**NCKAP1L – NCK associated protein 1 like in Sus scrofa [A0A287BK88]**

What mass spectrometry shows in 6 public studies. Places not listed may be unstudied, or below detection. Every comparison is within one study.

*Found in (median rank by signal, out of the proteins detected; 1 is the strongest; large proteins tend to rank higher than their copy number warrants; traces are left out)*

• oocytes | rank 880 of 1700 (1 study)
• ileum | rank 1600 of 3300 (1 study)
• peripheral blood mononuclear cells | rank 1500 of 2800 (1 study)
• cecum | rank 1700 of 3500 (1 study)
• jejunum | rank 1800 of 3500 (1 study)
• lung lower lobe | rank 2100 of 3200 (1 study)
• lung | rank 2600 of 4600 (1 study)
• lung | rank 3000 of 6100 (1 study)